UBQLN1 (Retina ubiquilin) in Bos taurus

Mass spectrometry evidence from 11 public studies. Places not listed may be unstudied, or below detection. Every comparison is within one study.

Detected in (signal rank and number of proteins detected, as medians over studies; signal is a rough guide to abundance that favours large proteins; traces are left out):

  testis; #660 of 4400 (1 study)
  anterior pituitary; #870 of 3800 (1 study)
  rumen epithelium; #990 of 3000 (1 study)
  kidney; #1300 of 5200 (1 study)
  corpus luteum; #760 of 1700 (1 study)
  MDBK cells; #1100 of 3100 (1 study)
  MDBK cells (Bos taurus with Caprine alphaherpesvirus 1); #1100 of 3100 (1 study)
  granulosa cells; #1400 of 4100 (1 study)
  blastocyst; #1200 of 2300 (1 study)
  cumulus cells; #1300 of 2100 (1 study)
  arcuate nucleus; #2400 of 4300 (1 study)

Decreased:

  estrous cycle day >18 vs day 13-17 (regression) — corpus luteum of German Fleckvieh dairy cows — 2x (n=8)

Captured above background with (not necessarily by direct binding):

  MCP21 (anti-alpha2) pull-down vs OX8 control antibody pull-down — immunoprecipitates from bovine testis — 6.9x (n=4)
  anti-alpha4s pull-down vs OX8 control antibody pull-down — immunoprecipitates from bovine testis — 19x (n=4)